== Gallus gallus Ubiquitin conjugating enzyme E2 E1 (UBE2E1) ==

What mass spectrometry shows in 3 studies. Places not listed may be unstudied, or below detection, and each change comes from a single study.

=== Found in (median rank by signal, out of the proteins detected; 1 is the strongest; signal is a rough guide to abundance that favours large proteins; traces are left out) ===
midbrain | no. 1100 of 5800 (1 study)
DT40 cells | no. 2300 of 5100 (2 studies, 1900 to 2600)

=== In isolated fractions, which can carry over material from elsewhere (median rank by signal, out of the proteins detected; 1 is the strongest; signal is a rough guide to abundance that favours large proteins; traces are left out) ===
DT40 cells, chromatin | no. 1000 of 5700 (1 study)